**GARS Uncharacterized protein GARS in Homo sapiens**

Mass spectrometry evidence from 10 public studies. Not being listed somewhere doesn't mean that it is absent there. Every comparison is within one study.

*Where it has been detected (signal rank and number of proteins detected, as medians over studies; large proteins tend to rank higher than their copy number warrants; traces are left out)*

* GAMG cells  #170 of 6600 (1 study)
* NALM-6 cells  #290 of 8100 (1 study)
* brain microvascular endothelial cells  #320 of 4400 (2 studies, 280 to 370)
* gingiva  #690 of 1400 (1 study)
* ReN-derived astrocytes  #920 of 2300 (1 study)

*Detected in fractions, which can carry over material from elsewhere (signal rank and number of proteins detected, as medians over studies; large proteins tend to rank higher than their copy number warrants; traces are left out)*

* Huh7 cells, cytoplasm  #210 of 5700 (1 study)
* brain microvascular endothelial cells, extracellular vesicles  #220 of 2900 (1 study)
* HCC4018 cells, culture medium  #280 of 1500 (1 study)
* HBEC34-KT cells, culture medium  #290 of 1400 (1 study)
* NCI-H2081 cells, culture medium  #400 of 1400 (1 study)

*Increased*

* Plasmax vs DMEM culture medium — human MDA-MB-231BR breast cancer cells — 5.2× (n=3)
* day 59 duct-like organoids vs day 13 pancreatic progenitors — pancreatic cells differentiated in vitro from human embryonic stem cell line HUES8 — 1.6× (n=3)